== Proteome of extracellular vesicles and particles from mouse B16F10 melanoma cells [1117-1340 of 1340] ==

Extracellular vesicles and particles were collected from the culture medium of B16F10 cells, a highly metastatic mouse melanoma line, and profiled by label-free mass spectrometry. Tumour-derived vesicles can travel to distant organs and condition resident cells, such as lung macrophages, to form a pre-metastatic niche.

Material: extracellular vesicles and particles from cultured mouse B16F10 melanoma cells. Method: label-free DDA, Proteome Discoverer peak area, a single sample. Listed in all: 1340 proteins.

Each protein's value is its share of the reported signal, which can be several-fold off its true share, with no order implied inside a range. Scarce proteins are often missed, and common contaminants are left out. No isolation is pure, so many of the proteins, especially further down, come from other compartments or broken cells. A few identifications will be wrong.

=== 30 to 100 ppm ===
symbol,protein,usual location
Abca1,Phospholipid-transporting ATPase ABCA1,cell membrane and endosome
Abca5,ATP-binding cassette sub-family A member 5,
Abcd3,ATP-binding cassette sub-family D member 3,
Abcg2,ATP-binding cassette sub-family G member 2,
Acaca,Acetyl-CoA carboxylase 1,cytoplasm and cytosol
Adamts4,A disintegrin and metalloproteinase with thrombospondin motifs 4,
Angptl3,Angiopoietin-related protein 3,secreted and cell projection
Anxa7,Annexin A7,
Ap3b1,AP-3 complex subunit beta-1,cytoplasmic vesicle and clathrin-coated vesicle membrane
Atp6v1c1,V-type proton ATPase subunit C 1,cytoplasmic vesicle and secretory vesicle
Atp6v1f,V-type proton ATPase subunit F,
Aurkb,Aurora kinase B,nucleus and chromosome
Bzw1,eIF5-mimic protein 2,
C1qtnf3,Complement C1q tumor necrosis factor-related protein 3,secreted
Capn6,Calpain-6,cytoplasm and perinuclear region
Cc2d1b,Coiled-coil and C2 domain-containing protein 1B,
Cndp2,Cytosolic non-specific dipeptidase,cytoplasm
Colgalt1,Procollagen galactosyltransferase 1,endoplasmic reticulum
Copg1,Coatomer subunit gamma-1,cytoplasm and cytosol
Cops2,"COP9 (Constitutive photomorphogenic) homolog, subunit 2 (Arabidopsis thaliana)",
Cse1l,Exportin-2,
Cttn,"Cortactin, isoform CRA_a",
Cul1,Cullin-1,
Cul4a,Cullin-4A,
Dbnl,Drebrin-like protein,cytoplasm and cytoskeleton
Dcxr,Dicarbonyl L-xylulose reductase,
Ddx21,Nucleolar RNA helicase 2,nucleus and nucleolus
Diap1,Protein Diap1,
Dlg1,Disks large homolog 1,
Dstn,Destrin,
Ecpas,Proteasome adapter and scaffold protein ECM29,endoplasmic reticulum and endosome
Eif3h,Eukaryotic translation initiation factor 3 subunit H,cytoplasm
Eif3i,Eukaryotic translation initiation factor 3 subunit I,cytoplasm
Eif3m,Eukaryotic translation initiation factor 3 subunit M,cytoplasm
Eif4g1,Eukaryotic translation initiation factor 4 gamma 1,
Ext2,Exostosin-2,Golgi and endoplasmic reticulum
Farsa,Phenylalanine--tRNA ligase alpha subunit,cytoplasm
Fbl,rRNA 2'-O-methyltransferase fibrillarin,nucleus and nucleolus
Fcgrt,IgG receptor FcRn large subunit p51,cell membrane and endosome membrane
Fundc2,FUN14 domain-containing protein 2,mitochondrion and nucleus
Galc,Galactocerebrosidase,lysosome
Get3,ATPase GET3,cytoplasm and endoplasmic reticulum
Gmps,GMP synthase [glutamine-hydrolyzing],cytoplasm and cytosol
Gne,Bifunctional UDP-N-acetylglucosamine 2-epimerase/N-acetylmannosamine kinase,
Got1,"Aspartate aminotransferase, cytoplasmic",cytoplasm
Gprc5b,G-protein coupled receptor family C group 5 member B,cell membrane and cytoplasmic vesicle membrane
Gxylt2,Glucoside xylosyltransferase 2,membrane
Hmcn1,Hemicentin-1,secreted and extracellular space
Hnrnpl,Heterogeneous nuclear ribonucleoprotein L,nucleus and nucleoplasm
Hnrnpm,Heterogeneous nuclear ribonucleoprotein M,
Ilf3,Interleukin enhancer-binding factor 3,
Insr,Insulin receptor,cell membrane and recycling endosome membrane
Ipo5,Importin-5,cytoplasm and nucleus
Iqgap2,Ras GTPase-activating-like protein IQGAP2,
Iqgap3,Protein Iqgap3,
Irgm1,Immunity-related GTPase family M member 1,
Kcnab2,Voltage-gated potassium channel subunit beta-2,
Khsrp,Far upstream element-binding protein 2,nucleus and cytoplasm
Kif4,Chromosome-associated kinesin KIF4,nucleus and chromosome
Klc1,Kinesin light chain 1,
Lims1,LIM and senescent cell antigen-like-containing domain protein 1,cell junction and focal adhesion
Lpcat2,Lysophosphatidylcholine acyltransferase 2,endoplasmic reticulum and Golgi
Man1a1,"Mannosyl-oligosaccharide 1,2-alpha-mannosidase IA",Golgi
Mars1,"Methionine--tRNA ligase, cytoplasmic",cytoplasm and cytosol
Mat2a,S-adenosylmethionine synthase isoform type-2,
Mcm6,DNA helicase,
Mfn1,Mitofusin-1,mitochondrion
Mgat1,"Alpha-1,3-mannosyl-glycoprotein 2-beta-N-acetylglucosaminyltransferase",Golgi and cytoplasm
Mllt4,Afadin,
Mpp1,55 kDa erythrocyte membrane protein,
Nans,N-acetylneuraminate-9-phosphate synthase,cytoplasm
Napg,Gamma-soluble NSF attachment protein,membrane and Golgi
Nbea,Neurobeachin,membrane and endomembrane system
Niban2,Protein Niban 2,cytoplasm and cytosol
Nrcam,Neuronal cell adhesion molecule,cell membrane and cell projection
Nsf,Vesicle-fusing ATPase,cytoplasm
Nsfl1c,NSFL1 cofactor p47,nucleus and Golgi
Nup155,Nuclear pore complex protein Nup155,nucleus and nuclear pore complex
Olfml3,Olfactomedin-like protein 3,
Pcmt1,Protein-L-isoaspartate(D-aspartate) O-methyltransferase,cytoplasm and cytosol
Plcg2,"1-phosphatidylinositol 4,5-bisphosphate phosphodiesterase gamma-2",membrane raft
Postn,Periostin,Golgi and secreted
Prep,Prolyl endopeptidase,cytoplasm
Prmt1,Protein arginine N-methyltransferase 1,nucleus and nucleoplasm
Prss23,Serine protease 23,secreted
Psmb5,Proteasome subunit beta type-5,cytoplasm and nucleus
Rab23,Ras-related protein Rab-23,cell membrane and cytoplasm
Rbm39,RNA-binding protein 39,
Rcc2,Protein RCC2,nucleus and nucleolus
Rhbdf1,Inactive rhomboid protein 1,endoplasmic reticulum and Golgi
Rhoc,Rho-related GTP-binding protein RhoC,cell membrane and cleavage furrow
Rnf13,E3 ubiquitin-protein ligase RNF13,endoplasmic reticulum and late endosome membrane
Rnpep,Aminopeptidase B,
Rpl23,Large ribosomal subunit protein uL14,cytoplasm
Rpl35a,Large ribosomal subunit protein eL33,cytoplasm
Sema4b,Semaphorin-4B,membrane
Sema6d,"Sema domain, transmembrane domain (TM), and cytoplasmic domain, (Semaphorin) 6D",
Slc12a9,Solute carrier family 12 member 9,cell membrane and lysosome
Slc39a1,Zinc transporter ZIP1,cell membrane and endoplasmic reticulum
Slc6a17,Transporter,
Slc7a6,Y+L amino acid transporter 2,cell membrane
Snx5,Sorting nexin-5,endosome and early endosome
Snx6,Sorting nexin-6,early endosome membrane and cytoplasmic vesicle
Spr,Sepiapterin reductase,
Srp72,Protein Srp72,
Tacc1,Transforming acidic coiled-coil-containing protein 1,cytoplasm and nucleus
Taok1,Serine/threonine-protein kinase TAO1,cytoplasm
Tbk1,Serine/threonine-protein kinase TBK1,cytoplasm
Tinagl1,Tubulointerstitial nephritis antigen-like,
Tmem132a,Transmembrane protein 132A,
Tmem248,Transmembrane protein 248,membrane
Tmem87b,Transmembrane protein 87B,
Tnpo1,Transportin-1,
Tomm34,Mitochondrial import receptor subunit TOM34,cytoplasm and mitochondrion
Tpp2,Tripeptidyl-peptidase 2,cytoplasm and nucleus
Uap1,UDP-N-acetylhexosamine pyrophosphorylase,
Ubr4,E3 ubiquitin-protein ligase UBR4,cytoplasm and cytoskeleton
Umps,Uridine 5'-monophosphate synthase,
Usp15,Ubiquitin carboxyl-terminal hydrolase 15,cytoplasm and nucleus
Vangl2,Vang-like protein 2,cell membrane
Vars1,Valine--tRNA ligase,
Vcl,Vinculin,cell membrane and cell junction
Vps45,Vacuolar protein sorting-associated protein 45,Golgi and endosome membrane
Xpo1,Exportin-1,cytoplasm and nucleus
Zyx,Zyx protein,

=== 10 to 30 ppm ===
gene,protein name,usual location
Abce1,ATP-binding cassette sub-family E member 1,cytoplasm and mitochondrion
Adgrl1,Adhesion G protein-coupled receptor L1,cell membrane and cell projection
Adipor1,Adiponectin receptor protein 1,cell membrane
Agl,Protein Agl,
Aldh16a1,Aldehyde dehydrogenase family 16 member A1,
Arfip1,Arfaptin-1,Golgi
Arhgef2,Rho guanine nucleotide exchange factor 2,
Atox1,Copper transport protein ATOX1,
Bpnt2,"Golgi-resident adenosine 3',5'-bisphosphate 3'-phosphatase",Golgi
Cab39,Calcium-binding protein 39,cytoplasm
Cacybp,Calcyclin-binding protein,nucleus and cytoplasm
Capn5,Calpain-5,
Capzb,"Capping protein (Actin filament) muscle Z-line, beta",
Celf1,CUGBP Elav-like family member 1,nucleus and cytoplasm
Cltb,Clathrin light chain B,cytoplasmic vesicle membrane and membrane
Cnnm2,Metal transporter CNNM2,cell membrane
Cnp,"2',3'-cyclic-nucleotide 3'-phosphodiesterase",membrane and melanosome
Cobll1,Cobl-like 1,
Ctdsp1,Carboxy-terminal domain RNA polymerase II polypeptide A small phosphatase 1,nucleus
D630045J12Rik,Protein D630045J12Rik,
Ddah2,Putative hydrolase DDAH2,cytoplasm and mitochondrion
Dhdds,Dehydrodolichyl diphosphate synthase complex subunit Dhdds,endoplasmic reticulum
Dnajb4,DnaJ homolog subfamily B member 4,cytoplasm and cell membrane
Dpysl2,Dihydropyrimidinase-related protein 2,cytoplasm and cytosol
Drg2,Developmentally-regulated GTP-binding protein 2,nucleus and cytoplasm
Efr3a,Protein EFR3 homolog A,cell membrane and cytoplasm
Eif2s2,Eukaryotic translation initiation factor 2 subunit 2,cytoplasm and cytosol
Eif5,Eukaryotic translation initiation factor 5,cytoplasm
Elp1,Elongator complex protein 1,cytoplasm and nucleus
Enpp4,Bis(5'-adenosyl)-triphosphatase enpp4,cell membrane
FAM120A,Constitutive coactivator of PPAR-gamma-like protein 1,cytoplasm and cell membrane
Fam20c,Extracellular serine/threonine protein kinase FAM20C,Golgi and secreted
Fam38a,Protein Fam38a,
Flii,Protein flightless-1 homolog,nucleus and cytoplasm
Fmnl3,Formin-like protein 3,cytoplasm and cell membrane
Galnt7,N-acetylgalactosaminyltransferase 7,Golgi
Gar1,H/ACA ribonucleoprotein complex subunit 1,
Gcn1,Stalled ribosome sensor GCN1,cytoplasm
Gga1,ADP-ribosylation factor-binding protein GGA1,Golgi and endosome membrane
Gk5,Glycerol kinase 5,cytoplasm
Gpd1,Glycerol-3-phosphate dehydrogenase,
Hspd1,"60 kDa heat shock protein, mitochondrial",mitochondrion
Ide,Insulin-degrading enzyme,
Ipo9,Importin-9,
Lamc1,Laminin subunit gamma-1,
Lap3,Cytosol aminopeptidase,cytoplasm
Larp1,La-related protein 1,cytoplasm and cytoplasmic granule
Lgr4,Leucine-rich repeat-containing G-protein coupled receptor 4,cell membrane
Lmna,Prelamin-A/C,nucleus and nucleoplasm
Lrrc57,Leucine rich repeat containing 57,
Macf1,Microtubule-actin cross-linking factor 1,
Masp1,Mannan-binding lectin serine protease 1,secreted
Mcm2,DNA replication licensing factor MCM2,nucleus and chromosome
Mcm3,DNA replication licensing factor MCM3,nucleus and chromosome
Mcm5,DNA replication licensing factor MCM5,nucleus and chromosome
Mitd1,MIT domain-containing protein 1,late endosome membrane and midbody
Mkrn1,E3 ubiquitin-protein ligase makorin-1,
Mpp6,MAGUK p55 subfamily member 6,
Mybbp1a,Myb-binding protein 1A,nucleus and nucleolus
Nherf1,Na(+)/H(+) exchange regulatory cofactor NHE-RF1,cytoplasm and apical cell membrane
Nploc4,Nuclear protein localization protein 4 homolog,cytoplasm and cytosol
Parva,Alpha-parvin,
Phlda3,Pleckstrin homology-like domain family A member 3,cytoplasm and membrane
Pklr,Pyruvate kinase,
Ppa1,Inorganic pyrophosphatase,cytoplasm
Ppib,Peptidyl-prolyl cis-trans isomerase B,endoplasmic reticulum and melanosome
Ppp1r12a,Protein phosphatase 1 regulatory subunit 12A,cytoplasm and cytoskeleton
Psmd4,26S proteasome non-ATPase regulatory subunit 4,
Qars,Protein Qars,
Reln,Reelin,secreted and extracellular space
RO60,RNA-binding protein Ro60,cytoplasm
Rps6ka3,Ribosomal protein S6 kinase alpha-3,
Rraga,Ras-related GTP-binding protein A,cytoplasm and nucleus
Sdc2,Syndecan-2,membrane
Sec23b,Protein transport protein Sec23B,cytoplasmic vesicle and copii-coated vesicle membrane
Sh3kbp1,SH3 domain-containing kinase-binding protein 1,cytoplasm and cytoskeleton
Sh3pxd2b,SH3 and PX domain-containing protein 2B,cytoplasm and cell projection
Slc4a4,Electrogenic Na-bicarbonate cotransporter splice variant NBCe1-E,
Snrpf,Small nuclear ribonucleoprotein F,cytoplasm and cytosol
Sod1,Superoxide dismutase [Cu-Zn],cytoplasm and nucleus
Spry2,Protein sprouty homolog 2,cytoplasm and cytoskeleton
St3gal5,"Lactosylceramide alpha-2,3-sialyltransferase",
St3gal6,"Type 2 lactosamine alpha-2,3-sialyltransferase",Golgi
Tes,Testin,
Tjp1,Tight junction protein ZO-1,
Tmc6,Transmembrane channel-like gene family 6,
Tmem55b,Transmembrane protein 55B,
Tulp3,Tubby-related protein 3,nucleus and cell membrane
Txndc5,Thioredoxin domain-containing protein 5,
Unc5b,Netrin receptor UNC5B,cell membrane and membrane raft
Usp33,Ubiquitin carboxyl-terminal hydrolase 33,
Utrn,Protein Utrn,
Yars1,"Tyrosine--tRNA ligase, cytoplasmic",cytoplasm and nucleus

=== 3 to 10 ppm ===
gene name,protein name
Cit,Citron Rho-interacting kinase
Galk2,N-acetylgalactosamine kinase
Lsm12,Protein LSM12 homolog
Rtn3,Reticulon-3
Trim28,Transcription intermediary factor 1-beta
Ubash3b,Ubiquitin-associated and SH3 domain-containing protein B